Panx2 – Pannexin-2, Rattus norvegicus

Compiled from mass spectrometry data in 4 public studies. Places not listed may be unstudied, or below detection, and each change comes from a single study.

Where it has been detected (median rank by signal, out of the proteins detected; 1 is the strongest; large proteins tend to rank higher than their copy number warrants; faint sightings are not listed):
* saliva	#200 of 360 (1 study)
* lateral septum	#2400 of 3800 (1 study)
* hippocampus	#5000 of 8500 (2 studies, 4800 to 5100)